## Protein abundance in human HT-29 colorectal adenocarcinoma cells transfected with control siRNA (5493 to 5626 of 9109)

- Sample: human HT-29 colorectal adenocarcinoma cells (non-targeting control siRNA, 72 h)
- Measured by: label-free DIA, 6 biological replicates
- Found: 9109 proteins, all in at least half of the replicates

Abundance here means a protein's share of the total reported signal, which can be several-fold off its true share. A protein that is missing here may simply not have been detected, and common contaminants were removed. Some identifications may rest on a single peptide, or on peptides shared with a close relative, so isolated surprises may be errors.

Rank,Gene name,Name,Share (ppm)
5493,ALG10B,"Dol-P-Glc:Glc(2)Man(9)GlcNAc(2)-PP-Dol alpha-1,2-glucosyltransferase",18
5494,UAP1L1,UDP-N-acetylhexosamine pyrophosphorylase-like protein 1,18
5495,FITM2,Acyl-coenzyme A diphosphatase FITM2,18
5496,BCL9L,B-cell CLL/lymphoma 9-like protein,18
5497,MTMR14,"Phosphatidylinositol-3,5-bisphosphate 3-phosphatase MTMR14",18
5498,HMGCR,3-hydroxy-3-methylglutaryl-coenzyme A reductase,18
5499,HOMER1,Homer protein homolog 1,18
5500,CASKIN2,Caskin-2,18
5501,PATJ,InaD-like protein,18
5502,HECTD1,E3 ubiquitin-protein ligase HECTD1,18
5503,BNIP2,BCL2/adenovirus E1B 19 kDa protein-interacting protein 2,18
5504,RSBN1L,Lysine-specific demethylase RSBN1L,18
5505,PUS7L,Pseudouridylate synthase PUS7L,18
5506,MRPL52,Large ribosomal subunit protein mL52,18
5507,PTPMT1,Phosphatidylglycerophosphatase and protein-tyrosine phosphatase 1,18
5508,MALT1,Mucosa-associated lymphoid tissue lymphoma translocation protein 1,18
5509,MAP2K7,Dual specificity mitogen-activated protein kinase kinase 7,18
5510,CDC25C,M-phase inducer phosphatase 3,18
5511,XXYLT1,Xyloside xylosyltransferase 1,18
5512,AMPD3,AMP deaminase 3,18
5513,DNAJC16,DnaJ homolog subfamily C member 16,18
5514,GRTP1,Growth hormone-regulated TBC protein 1,18
5515,CASTOR2,Cytosolic arginine sensor for mTORC1 subunit 2,18
5516,DNAJC5,DnaJ homolog subfamily C member 5,18
5517,GOLGA7,Golgin subfamily A member 7,18
5518,NSMCE1,Non-structural maintenance of chromosomes element 1 homolog,18
5519,FPGS,"Folylpolyglutamate synthase, mitochondrial",18
5520,CACUL1,CDK2-associated and cullin domain-containing protein 1,18
5521,GIT2,ARF GTPase-activating protein GIT2,17
5522,KRI1,Protein KRI1 homolog,17
5523,COL17A1,Collagen alpha-1(XVII) chain,17
5524,KAT2A,Histone acetyltransferase KAT2A,17
5525,ENG,Endoglin,17
5526,CCDC127,Coiled-coil domain-containing protein 127,17
5527,EPHA1,Ephrin type-A receptor 1,17
5528,H3-3A,Histone H3.3,17
5529,ARHGEF28,Rho guanine nucleotide exchange factor 28,17
5530,TGFBI,Transforming growth factor-beta-induced protein ig-h3,17
5531,PRR12,Proline-rich protein 12,17
5532,DDX59,Probable ATP-dependent RNA helicase DDX59,17
5533,MZT2B,Mitotic-spindle organizing protein 2B,17
5534,ABHD13,Protein ABHD13,17
5535,RIOK3,Serine/threonine-protein kinase RIO3,17
5536,STEEP1,STING ER exit protein,17
5537,SCML2,Sex comb on midleg-like protein 2,17
5538,MLYCD,"Malonyl-CoA decarboxylase, mitochondrial",17
5539,BET1,BET1 homolog,17
5540,SMAGP,Small cell adhesion glycoprotein,17
5541,SELENOO,"Protein adenylyltransferase SelO, mitochondrial",17
5542,AURKA,Aurora kinase A,17
5543,KLF3,Krueppel-like factor 3,17
5544,CARD11,Caspase recruitment domain-containing protein 11,17
5545,WDR45B,WD repeat domain phosphoinositide-interacting protein 3,17
5546,PHACTR4,Phosphatase and actin regulator 4,17
5547,CA9,Carbonic anhydrase 9,17
5548,SUPT7L,STAGA complex 65 subunit gamma,17
5549,XPC,DNA repair protein complementing XP-C cells,17
5550,CMPK2,"UMP-CMP kinase 2, mitochondrial",17
5551,JAK1,Tyrosine-protein kinase JAK1,17
5552,GGA3,ADP-ribosylation factor-binding protein GGA3,17
5553,EGLN1,Egl nine homolog 1,17
5554,BTD,Biotinidase,17
5555,AMMECR1,Nuclear protein AMMECR1,17
5556,ZFYVE27,Protrudin,17
5557,AASDH,Beta-alanine-activating enzyme,17
5558,PWWP2A,PWWP domain-containing protein 2A,17
5559,SRP19,Signal recognition particle 19 kDa protein,17
5560,MAN2A2,Alpha-mannosidase 2x,17
5561,FBXL6,F-box/LRR-repeat protein 6,17
5562,TRIO,Triple functional domain protein,17
5563,DPP8,Dipeptidyl peptidase 8,17
5564,SP6,Transcription factor Sp6,17
5565,C1orf198,Uncharacterized protein C1orf198,17
5566,TRAPPC10,Trafficking protein particle complex subunit 10,17
5567,TAFAZZIN,Tafazzin,17
5568,PPM1L,Protein phosphatase 1L,17
5569,TAF10,Transcription initiation factor TFIID subunit 10,17
5570,DEGS2,Sphingolipid delta(4)-desaturase/C4-monooxygenase DES2,17
5571,PCMTD2,Protein-L-isoaspartate O-methyltransferase domain-containing protein 2,17
5572,TAF1L,Transcription initiation factor TFIID subunit 1-like,17
5573,LGALS8,Galectin-8,17
5574,NUDT14,Uridine diphosphate glucose pyrophosphatase NUDT14,17
5575,HERC6,Probable E3 ubiquitin-protein ligase HERC6,17
5576,CSNK1G1,Casein kinase I isoform gamma-1,17
5577,USF2,Upstream stimulatory factor 2,17
5578,PEX16,Peroxisomal membrane protein PEX16,17
5579,MFSD6,Major facilitator superfamily domain-containing protein 6,17
5580,NVL,Nuclear valosin-containing protein-like,17
5581,RASSF7,Ras association domain-containing protein 7,17
5582,AP1S3,AP-1 complex subunit sigma-3,17
5583,ZNF593,Zinc finger protein 593,17
5584,CDC37L1,Hsp90 co-chaperone Cdc37-like 1,17
5585,GBE1,"1,4-alpha-glucan-branching enzyme",17
5586,RSBN1,Lysine-specific demethylase 9,17
5587,CCDC59,Thyroid transcription factor 1-associated protein 26,17
5588,SFXN4,Sideroflexin-4,17
5589,BBLN,Bublin coiled-coil protein,17
5590,FECH,"Ferrochelatase, mitochondrial",17
5591,MINK1,Misshapen-like kinase 1,17
5592,ALG13,UDP-N-acetylglucosamine transferase subunit ALG13,17
5593,BORCS6,BLOC-1-related complex subunit 6,17
5594,UBE2Q1,Ubiquitin-conjugating enzyme E2 Q1,17
5595,YEATS2,YEATS domain-containing protein 2,17
5596,TMEM50A,Transmembrane protein 50A,17
5597,TMT1A,Thiol S-methyltransferase TMT1A,17
5598,GGCX,Vitamin K-dependent gamma-carboxylase,17
5599,CDC25B,M-phase inducer phosphatase 2,17
5600,SEMA4B,Semaphorin-4B,17
5601,FHIP2A,FHF complex subunit HOOK interacting protein 2A,17
5602,IRF2,Interferon regulatory factor 2,17
5603,RAVER2,Ribonucleoprotein PTB-binding 2,17
5604,CHCHD6,MICOS complex subunit MIC25,17
5605,SLC30A9,"Proton-coupled zinc antiporter SLC30A9, mitochondrial",17
5606,BCL2L12,Bcl-2-like protein 12,17
5607,NDUFV3,"NADH dehydrogenase [ubiquinone] flavoprotein 3, mitochondrial",17
5608,LDLRAP1,Low density lipoprotein receptor adapter protein 1,17
5609,MCM3AP,Germinal-center associated nuclear protein,17
5610,KIF16B,Kinesin-like protein KIF16B,17
5611,NPNT,Nephronectin,17
5612,NAA30,N-alpha-acetyltransferase 30,17
5613,DNAJC1,DnaJ homolog subfamily C member 1,17
5614,MTO1,"5-taurinomethyluridine-[tRNA] synthase subunit MTO1, mitochondrial",17
5615,PPCDC,Phosphopantothenoylcysteine decarboxylase,17
5616,CTCF,Transcriptional repressor CTCF,17
5617,TAF8,Transcription initiation factor TFIID subunit 8,17
5618,CNOT6L,CCR4-NOT transcription complex subunit 6-like,17
5619,FBXO38,F-box only protein 38,17
5620,RNPC3,RNA-binding region-containing protein 3,17
5621,PPDPF,Pancreatic progenitor cell differentiation and proliferation factor,17
5622,IFT56,Intraflagellar transport protein 56,17
5623,SLC50A1,Sugar transporter SWEET1,17
5624,MIB1,E3 ubiquitin-protein ligase MIB1,17
5625,MTIF3,"Translation initiation factor IF-3, mitochondrial",17
5626,RFX2,DNA-binding protein RFX2,17